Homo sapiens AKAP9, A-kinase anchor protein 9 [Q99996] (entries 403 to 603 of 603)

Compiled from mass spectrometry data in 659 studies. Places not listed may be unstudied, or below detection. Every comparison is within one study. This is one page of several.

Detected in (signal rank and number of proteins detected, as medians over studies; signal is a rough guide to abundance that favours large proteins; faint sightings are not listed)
MelJuSo cells: #3100 of 5000 (2 studies, 2100 to 4100)
colon cancer cells: #3400 of 6100 (1 study)
N/TERT-1 keratinocytes: #3600 of 6900 (1 study)
SD-1 cells: #3300 of 5700 (1 study)
MCF10A cells: #3800 of 7200 (5 studies, 1500 to 4500)
HEK293 Flp-In cells: #4100 of 8400 (1 study)
JeKo-1 cells: #3300 of 5500 (1 study)
brain microvascular endothelial cells: #3500 of 6300 (2 studies, 2700 to 4400)
naive T cells: #3300 of 5400 (1 study)
hepatocytes: #3300 of 5200 (2 studies, 3000 to 3500)
differentiated neural progenitor cells: #3500 of 5900 (1 study)
dermal fibroblasts: #3500 of 5800 (6 studies, 2100 to 5300)
AML cells: #3500 of 6000 (3 studies, 2000 to 4000)
ovarian carcinoma: #3100 of 4400 (1 study)
BLM cells: #4100 of 7700 (1 study)
A549 cells (Homo sapiens with Influenza B virus): #3400 of 5300 (1 study)
A549-ACE2 cells (Homo sapiens with Severe acute respiratory syndrome-related coronavirus): #3200 of 4800 (1 study)
T-REx-293 cells: #3900 of 7100 (2 studies, 3400 to 4400)
ERα-CALUX cells: #3200 of 4700 (1 study)
LPS141 cells: #4300 of 8200 (1 study)
PANC-1 cells: #4000 of 7200 (4 studies, 1800 to 5400)
bone marrow mesenchymal stromal cells: #3700 of 5800 (1 study)
cerebral cortex: #3600 of 5600 (1 study)
H460 cells: #3900 of 6500 (1 study)
intestinal epithelial cell monolayers: #3600 of 5500 (1 study)
iPSC-derived macrophages: #4600 of 9100 (1 study)
organotypic epidermis: #4000 of 6700 (1 study)
hCMEC/D3 cells: #3600 of 5500 (2 studies, 2200 to 5000)
breast: #4000 of 6600 (2 studies, 3000 to 5000)
NCI-H660 cells: #4900 of 9500 (1 study)
stem cell-derived cerebral organoids: #3700 of 5600 (1 study)
neural progenitor cells: #4200 of 6700 (2 studies, 3900 to 4400)
germinal vesicle oocytes: #4000 of 6000 (1 study)
MEG-01 cells: #4400 of 7400 (1 study)
NCI-H2030 cells: #4100 of 6200 (1 study)
telencephalic organoids: #4000 of 5900 (1 study)
SNU-387 cells: #4100 of 6300 (2 studies, 3200 to 5000)
OECM-1 cells: #4300 of 6700 (1 study)
OPM-2 cells: #4700 of 8100 (1 study)
NCI-H292 cells: #4000 of 6000 (1 study)
Merkel cell carcinoma xenograft tumor (Homo sapiens with Mus musculus): #5400 of 11000 (1 study)
2-cell embryo: #4100 of 6100 (1 study)
iPSC-derived endothelial cells: #4300 of 6700 (1 study)
trophectoderm-like cells: #4900 of 8600 (1 study)
SKOV3-IP1 cells: #4300 of 6300 (1 study)
SW1463 cells: #5000 of 8600 (1 study)
OV81.2 cells: #4800 of 7200 (1 study)
QBI-293 cells: #4800 of 7000 (1 study)
mobilized peripheral blood CD34+ cells: #5300 of 8300 (1 study)
glioma stem cells: #4900 of 7000 (1 study)
leukemic stem/progenitor cells: #5200 of 7800 (1 study)

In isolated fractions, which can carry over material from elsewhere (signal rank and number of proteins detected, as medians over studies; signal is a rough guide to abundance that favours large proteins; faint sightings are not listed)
KE-37 cells, centrosomes: #13 of 3000 (1 study)
U2OS cells, SDS-insoluble fraction: #80 of 1000 (1 study)
fibroblasts, cytosol: #340 of 6100 (1 study)
fibroblasts, cytosol (Homo sapiens with Murine respirovirus): #330 of 5900 (1 study)
Huh7 cells, cytoplasm: #420 of 5700 (1 study)
H69AR cells, membranes: #230 of 830 (1 study)
HEK293T cells, microsomes: #700 of 6400 (1 study)
RPE1 cells, DNA-protein cross-links: #410 of 2200 (1 study)
fibroblasts, organelles (Homo sapiens with Murine respirovirus): #740 of 6700 (1 study)
HEK293T cells, REEP5-positive ER membrane vesicles: #560 of 3700 (1 study)
brain, sarkosyl-insoluble fraction: #470 of 2500 (1 study)
fibroblasts, organelles: #790 of 6700 (1 study)
Jurkat cells, extracellular vesicles: #730 of 3600 (1 study)
fibroblasts, nucleus: #1400 of 6600 (1 study)
fibroblasts, nucleus (Homo sapiens with Murine respirovirus): #1400 of 6600 (1 study)
PC-3 cells, membranes: #1200 of 4600 (1 study)
angular gyrus, sarkosyl-insoluble fraction: #1200 of 4000 (1 study)
HBEC34-KT cells, culture medium: #1500 of 5000 (1 study)
glioblastoma cells, mitochondria-associated membranes: #2200 of 7500 (1 study)

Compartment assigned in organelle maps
nucleus (UniProt gives Golgi and cytoplasm): U2OS cells, CFBE41o- cells
centrosome: HEK293 cells
cytosol, including cytoskeleton: MCF7 cells, U251 cells

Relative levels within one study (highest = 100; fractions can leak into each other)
MCF7 cells 100, SK-BR-3 cells 99, HCC70 cells 77, LCC2 cells 71, down to HCC1937 cells 51
MCF7 cells 100, HCC1419 cells 88, SUM149PT cells 68, HCC38 cells 67, down to CAL-51 cells 55
SUM185PE cells 100, MDA-MB-453 cells 79, HCC1599 cells 61, MDA-MB-231 cells 52, down to BT-549 cells 37
HT-29 cells 100, induced pluripotent stem cells 72, RKO cells 48
RS4;11 cells 100, Mono-Mac-6 cells 91, UT-7 cells 83, OCI-AML3 cells 77, down to SD-1 cells 31
697 cells 100, COG-LL-402h cells 92, COG-LL-319h cells 85, TALL-104 cells 82, down to DND-41 cells 32
COG-LL-402h cells 100, Kasumi-9 cells 72, LC4-1 cells 70, NALM-6 cells 62, down to RPMI-8402 cells 23
TT cells 100, SU.86.86 cells 62, COR-L24 cells 43, KYSE-270 cells 42
pelvis 100, vertebra 53, skull 21
SK-MEL-2 cells 100, MCF7 cells 97, Jurkat cells 60, NCI-H1975 cells 53, down to LPS141 cells 36
AsPC-1 cells 100, MIA PaCa-2 cells 97, SW1990 cells 68, Panc 10.05 cells 66, down to PANC-1 cells 50
ES-2 cells 100, NIH:OVCAR-3 cells 45, KURAMOCHI cells 26, IGROV1 cells 24, down to CaOV3 cells 9
fractions of neural stem cells: cytosol 100, whole 84, nucleus 46

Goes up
22Rv1 prostate cancer cells vs benign RWPE-1 cells, both in MEM, in human 22Rv1 prostate cancer cells vs human RWPE-1 benign prostate epithelial cells: 2.3x (n=3)
PTGES3 CRISPRi knockdown vs control sgRNA, in human 22Rv1 prostate cancer cells expressing CRISPRi: 1.6x (n=3)
cortical organoids (IDMA medium) vs undifferentiated iPSCs, in 10-week cortical organoids differentiated from human induced pluripotent stem cells vs human induced pluripotent stem cells (UCLiOO017-A-1 line): 1.9x (n=3)
14 days of differentiation (PBS) vs undifferentiated, in human neural stem cells differentiated in culture for 14 days vs human neural stem cells in culture: 1.7x (n=3)
E326K GCase overexpression vs empty vector, in human Flp-In T-REx HEK293 cells inducibly expressing V5-FLAG-tagged GCase or empty vector: 1.4x (n=2)
venetoclax-azacitidine resistant subline vs parental, in human HL-60 acute myeloid leukemia cells: 1.6x (n=4)
elesclomol with CuCl2 vs vehicle (DMSO), in human HT-1080 fibrosarcoma cells: 1.5x (n=3)
induced hepatocytes vs iPSCs, both control, in induced hepatocytes differentiated from human iPSCs in culture vs human induced pluripotent stem cells: 1.9x (n=5)
Ngn2-induced neurons (18 days) vs hiPSCs, in human hiPSC-derived Ngn2-induced neurons vs human hiPSCs: 4.8x (n=2)
day 12 vs day 0 of neuronal differentiation, in H9 human embryonic stem cells differentiating into induced neurons by NGN2 induction: 1.4x (n=2)
day 7 of neuronal induction vs undifferentiated iPSCs, in human iPSC-derived cells carrying doxycycline-inducible NGN2, cultured feeder-free: 2.2x (n=3)
day 14 of neuronal induction vs undifferentiated iPSCs, in human iPSC-derived cells carrying doxycycline-inducible NGN2, cultured feeder-free: 2x (n=3)
JC polyomavirus infection (day 21) vs mock infection, in small extracellular vesicles from the supernatant of human iPSC-derived astrocytes: 2.2x (n=4)
JC polyomavirus infection (day 28) vs mock infection, in small extracellular vesicles from the supernatant of human iPSC-derived astrocytes: 3x (n=4)
day 17 of differentiation vs day 0, in human induced pluripotent stem cells differentiated into keratinocytes in culture: 2x (n=5)
day 10 of neuronal differentiation vs undifferentiated iPSCs, in human KOLF2.1J iPSCs differentiated into neurons in culture: 2.1x (n=5)
day 14 of neuronal differentiation vs undifferentiated iPSCs, in human KOLF2.1J iPSCs differentiated into neurons in culture: 2.1x (n=5)
day 21 of neuronal differentiation vs undifferentiated iPSCs, in human KOLF2.1J iPSCs differentiated into neurons in culture: 2x (n=5)
day 28 of neuronal differentiation vs undifferentiated iPSCs, in human KOLF2.1J iPSCs differentiated into neurons in culture: 1.5x (n=5)
day 11 of differentiation vs day 0 iPSCs, in human Ff-I01 iPSCs differentiated into hepatocyte-like cells in 2D culture: 1.3x (n=3)
day 13 of differentiation vs day 0 iPSCs, in human Ff-I01 iPSCs differentiated into hepatocyte-like cells in 2D culture: 1.3x (n=3)
day 17 of differentiation vs day 0 iPSCs, in human Ff-I01 iPSCs differentiated into hepatocyte-like cells in 2D culture: 1.8x (n=2)
day 21 of differentiation vs day 0 iPSCs, in human Ff-I01 iPSCs differentiated into hepatocyte-like cells in 2D culture: 1.6x (n=3)
differentiation day 3 (72 h) vs proliferating myoblasts (day -1), in immortalized human KM155C25 skeletal muscle satellite cells: 1.7x (n=3)
differentiation day 4 (96 h) vs proliferating myoblasts (day -1), in immortalized human KM155C25 skeletal muscle satellite cells: 1.6x (n=3)
hepatocellular carcinoma tumor vs adjacent non-tumor tissue, in liver tissue from patients with hepatocellular carcinoma: 2.8x (n=124)
day 15 of differentiation vs day 0, wild type, in human LUHMES cells differentiated towards neurons in culture: 3.3x (n=3)
TGF-β1 (10 days) vs untreated, in human MCF10A cells: 1.3x (n=2)
long-term estrogen-deprived (LTED) vs parental, both serum-starved and unstimulated, in human MCF7 breast cancer cells: 2.2x (n=3)
long-term estrogen-deprived (LTED) cells in their own estrogen-free medium vs parental cells in normal medium, in human MCF7 breast cancer cells: 2.4x (n=3)
long-term estrogen deprivation vs parental regular medium, in human MCF7 breast cancer cells: 1.8x (n=3)
WEHI-092 (6 h) vs DMSO, in human MDA-MB-231 breast cancer cells: 2.8x (n=5)
differentiation time point 10 vs time point 1, in human iPSC-derived patterned motor neurons: 3.6x (n=2)
3 nM carfilzomib (16 h) vs DMSO, in human OPM2 multiple myeloma cells: 1.5x (n=3)
BCL2 inhibitor (72 h) vs DMSO, in human high-grade serous ovarian cancer cells: 1.8x (n=3)
STAU1 knockdown vs control, in human RD embryonal rhabdomyosarcoma cells: 1.8x (n=3)
differentiated vs undifferentiated, wild type, in human SH-SY5Y neuroblastoma cells: 2x (n=3)
500 nM decitabine vs untreated, in human SKOV3-IP1 ovarian cancer cells: 2.1x (n=3)

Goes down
long-term zinc treatment vs untreated, in human 22Rv1 prostate cancer cells: 9.2x (n=3)
CR-1-31-B (10 nM, 36 h) vs DMSO, in human A375 melanoma cells: 1.8x (n=4)
CR-1-31-B (10 nM, 36 h) vs DMSO, in BRAF-inhibitor-resistant human A375R melanoma cells selected with PLX4032: 1.6x (n=4)
PR8 virus with NS1 F103/M106 infection vs mock, in human A549 cells: 1.6x (n=6)
tubercidin vs DMSO, SARS-CoV-2 infected, in human A549-ACE2 cells: 1.5x (n=4)
prototypic OROV BeAn infection vs mock, in brain organoids derived from human induced pluripotent stem cells: 1.6x (n=3)
novel reassortant OROV infection vs mock, in brain organoids derived from human induced pluripotent stem cells: 1.6x (n=3)
RS-35d (20 µM, 24 h) vs DMSO vehicle, in human BxPC-3 pancreatic ductal adenocarcinoma cells: 3.7x (n=3)
cortical organoids (BrainPhys medium) vs undifferentiated iPSCs, in 10-week cortical organoids differentiated from human induced pluripotent stem cells vs human induced pluripotent stem cells (UCLiOO017-A-1 line): 7.6x (n=3)
conversion into adipocyte-like cells vs non-converted fibroblasts, in normal human dermal fibroblasts cultured in vitro: 8.2x (n=6)
hypoxia (1% O2, 1 week) vs normoxia (21% O2), in human HEK293 wild-type cells: 1.5x (n=3)
day 5 vs day 0 of doxycycline-induced NGN3 differentiation, in human NGN3-inducible iPSC-derived neurons (NGN3m line) differentiated in culture: 2.1x (n=3)
day 5 vs day 3 of doxycycline-induced NGN3 differentiation, in human NGN3-inducible iPSC-derived neurons (NGN3m line) differentiated in culture: 2.3x (n=3)
fibrotic honeycomb airways vs non-fibrotic control airways, in airway cells laser-microdissected from human lung tissue sections: 1.8x (n=6)
classical Hodgkin lymphoma cells vs small lymphocytic lymphoma cells, in laser-microdissected cells from FFPE lymph node tissue of a patient with composite lymphoma: 2.5x (n=4, technical repeats)
actinomycin D (18 h) vs untreated, in human MDA-MB-231 breast cancer cells: 1.8x (n=5)
day 120 vs day 40 in hSYN1::dTomato+ neurons, in hSYN1::dTomato-positive cells FACS-sorted from telencephalic organoids grown from human H9 dual reporter stem cells: 1.5x (n=3)
pancreatoblastoma vs acinar cell carcinoma, in formalin-fixed paraffin-embedded pancreas tissue from people: 4.5x (n=10)
retinoic acid (7 days) vs vehicle, in human SH-SY5Y neuroblastoma cells: 3.3x (n=3)
FT671 vs DMSO, undifferentiated, in human SH-SY5Y neuroblastoma cells: 1.6x (n=3)
SW620 vs SW480 cells, in human SW620 colorectal adenocarcinoma cells vs human SW480 colorectal adenocarcinoma cells: 1.3x (n=3)

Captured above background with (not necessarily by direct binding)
MIB1-APEX2 vs APEX2-mKate, both uninfected, in streptavidin pull-downs of APEX2 proximity-labelled proteins from MIB1 knockout human Hap1 cells stably expressing APEX2 fusion proteins: 3.8x (n=3)
wild-type PKA C alpha pull-down vs negative control, in anti-FLAG pull-downs from human HEK293 cells: quantified only in PKA Ca WT (n=2)
anti-GFP vs anti-IgG pull-down, cells expressing GFP, in immunoprecipitates from human HEK293T cells: quantified only in anti-GFP, GFP (n=3)
anti-GFP vs anti-IgG pull-down, cells expressing mRFP-Q74 and GFP, in immunoprecipitates from human HEK293T cells: quantified only in anti-GFP, Q74+GFP (n=3)
anti-GFP vs anti-IgG pull-down, cells expressing mRFP-Q74 and GFP-SPP, in immunoprecipitates from human HEK293T cells: quantified only in anti-GFP, Q74+SPP (n=3)
CDK5RAP2 pull-down vs no-antibody control, DMSO-treated, in centrosome-bait immunoprecipitates from iPSC-derived human neural stem cells (day 15): quantified only in CDK5RAP2 DMSO (n=4)
CDK5RAP2 pull-down vs no-antibody control, both nocodazole-treated, in centrosome-bait immunoprecipitates from iPSC-derived human neural stem cells (day 15): quantified only in CDK5RAP2 nocodazole (n=4)
CDK5RAP2 pull-down vs no-antibody control, in centrosome-bait immunoprecipitates from iPSC-derived human neurons (day 40): quantified only in CDK5RAP2 (n=4)
anti-DCAF1 pull-down vs IgG pull-down, VPR08 (150)-treated cells, in immunoprecipitates from human JJN3 myeloma cells: 2.9x (n=3)
anti-DCAF1 pull-down vs IgG pull-down, VPR08 (300)-treated cells, in immunoprecipitates from human JJN3 myeloma cells: 3.5x (n=3)
EV RNA-tagged pull-down vs control, 3 h co-incubation, in RNA-binding protein pull-downs from human Jurkat T cells co-incubated with EVs from RBE cells: quantified only in EV RNA 3 h (n=3)
EV RNA-tagged pull-down vs control, 5 h co-incubation, in RNA-binding protein pull-downs from human Jurkat T cells co-incubated with EVs from RBE cells: quantified only in EV RNA 5 h (n=3)
MFN2 pull-down vs IgG control pull-down, in wild-type cells, in anti-MFN2 immunoprecipitations from human MShef11 embryonic stem cells vs anti-IgG control immunoprecipitations from human MShef11 embryonic stem cells: 2.4x (n=3)
EVI1 IP vs IgG IP, in 4x PLASS control cells, in anti-EVI1 immunoprecipitates from nuclear lysates of human MUTZ3 cells vs IgG control immunoprecipitates from nuclear lysates of human MUTZ3 cells: quantified only in EVI1 IP PLASS (n=3)
EVI1 IP vs IgG IP, in 4x PLDLS cells, in anti-EVI1 immunoprecipitates from nuclear lysates of human MUTZ3 cells vs IgG control immunoprecipitates from nuclear lysates of human MUTZ3 cells: quantified only in EVI1 IP PLDLS (n=3)
miniTurbo-mCherry-p62 proximity labelling vs mCherry-p62 without miniTurbo, in streptavidin pull-downs of biotinylated proteins from human RPE1 cells stably expressing mCherry-p62: 4.3x (n=4)

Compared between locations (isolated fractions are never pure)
nucleus vs cytosol, resting cells, in Homo sapiens CD4+ T cells: 2.3x lower (n=3)
membrane/organelle fraction vs cytosol, resting cells, in Homo sapiens CD4+ T cells: 2x lower (n=3)
cortical plate vs ventricular zone, in microdissected layers of human developing neocortex: 3.2x higher (n=4, technical repeats)
FOXJ1-positive vs FOXJ1-negative epithelium, in laser-microdissected epithelial cells from human fallopian tube lesions and high-grade serous carcinoma: 2x higher (n=25)
HT-29 cells vs iPSCs, in Homo sapiens: 1.4x higher (n=3)
100,000 g pellet vs 10,000 g pellet, in extracellular vesicles from conditioned medium of human Jurkat cells: quantified only in 10K pellet (n=3)
nucleus vs whole cell input, in human neural stem cells: 1.8x lower (n=4)
nucleus vs cytosol, in human neural stem cells: 2.2x lower (n=4)
hSYN1::dTomato+ neurons vs SOX2::EGFP+ progenitors at day 40, in Homo sapiens: 2.1x higher (n=3)
hSYN1::dTomato+ neurons vs SOX2::EGFP+ progenitors at day 60, in Homo sapiens: 1.8x higher (n=3)
hSYN1::dTomato+ neurons vs SOX2::EGFP+ progenitors at day 90, in Homo sapiens: 1.5x higher (n=3)
RKO cells vs iPSCs, in Homo sapiens: 1.5x lower (n=3)
skull vs pelvis, in Homo sapiens: 4.4x lower (n=15)
skull vs vertebra, in Homo sapiens: 2.5x lower (n=15)
whole adipose tissue vs stromal vascular fraction, in Homo sapiens: 2.1x lower (n=7)

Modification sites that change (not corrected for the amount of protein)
K3518 acetylation (Q99996): HDAC3 knockout with catalytically inactive HDAC3 vs wild type, in human HAP1 cells: 1.7x lower (n=3)
S1327 phosphorylation (Q99996): 10% serum (10 min) vs untreated, in human ML-1 cells: 21x higher (n=4)
S1327 phosphorylation (Q99996): DYRK1B-SFB overexpression (doxycycline, 36 h) vs DYRK1B control line, in human RPE1 epithelial cells: 1.5x higher (n=2)
S1641 phosphorylation (Q99996): DYRK1B-SFB overexpression (doxycycline, 36 h) vs DYRK1B control line, in human RPE1 epithelial cells: 1.7x higher (n=2)
S1642 phosphorylation (Q99996): RICTOR shRNA vs scrambled shRNA, both not irradiated, in human ACHN kidney cancer cells with RICTOR shRNA vs human ACHN kidney cancer cells with scrambled shRNA: 3x lower (n=4)
S1642 phosphorylation (Q99996): additional 10% serum (10 min) vs untreated, in human SU-DHL-4 cells: 2x higher (n=4)
S1794 phosphorylation (Q99996): okadaic acid vs untreated, in human retinal pigment epithelial cells: 1.5x higher (n=3)
S2685 phosphorylation (Q99996): okadaic acid vs untreated, in human retinal pigment epithelial cells: 1.8x higher (n=3)
S2885 phosphorylation (Q99996): 10% serum (10 min) vs untreated, in human MIA PaCa-2 cells: 4.3x higher (n=4)
S31 phosphorylation (Q99996): 30 min anti-IgM stimulation vs unstimulated, both with DMSO solvent, in human BL-2 Burkitt lymphoma cells: 1.7x lower (n=2)
S31 phosphorylation (Q99996): USP7 inhibitor (2 h) vs untreated, in human retinal pigment epithelial cells: 1.3x higher (n=3)
S31 phosphorylation (Q99996): USP7 inhibitor (4 h) vs untreated, in human retinal pigment epithelial cells: 2.4x higher (n=2)
S31 phosphorylation (Q99996): 4 days vs 0 min of differentiation, in human pluripotent stem cells differentiating into cerebral organoids: 1.4x lower (n=4)
S31 phosphorylation (Q99996): 8 days vs 0 min of differentiation, in human pluripotent stem cells differentiating into cerebral organoids: 1.4x lower (n=4)
S33 phosphorylation (Q99996): 30 min anti-IgM stimulation vs unstimulated, both with DMSO solvent, in human BL-2 Burkitt lymphoma cells: 1.7x lower (n=2)
S3637 phosphorylation (Q99996): 10% serum (10 min) vs untreated, in human ML-1 cells: 1.7x higher (n=4)
S3842 phosphorylation (Q99996): 10% serum (10 min) vs untreated, in human BT-474 cells: 1.6x higher (n=4)
S3842 phosphorylation (Q99996): 10% serum (10 min) vs untreated, in human DLD-1 cells: 1.8x higher (n=4)
S3842 phosphorylation (Q99996): copanlisib plus subasumstat (24 h) vs vehicle control (24 h), in human pancreatic ductal adenocarcinoma cells: 2x higher (n=3)
S3842 phosphorylation (Q99996): MRTX1257 (24 h) vs DMSO, in human SW837 colorectal cancer cells: 1.3x higher (n=4)
S3842 phosphorylation (Q99996): MRTX1257 (72 h) vs DMSO, in human SW837 colorectal cancer cells: 1.4x higher (n=4)
S708 and/or S712 phosphorylation (Q99996): DYRK1B-SFB overexpression (doxycycline, 36 h) vs DYRK1B control line, in human RPE1 epithelial cells: 1.9x higher (n=2)
T3477 phosphorylation (Q99996): okadaic acid vs untreated, in human retinal pigment epithelial cells: 1.4x higher (n=3)
Y3839 phosphorylation (Q99996): 10% serum (10 min) vs untreated, in human ML-1 cells: 27x lower (n=4)
Y3850 phosphorylation (Q99996): 10% serum (10 min) vs untreated, in human DLD-1 cells: 3.3x higher (n=4)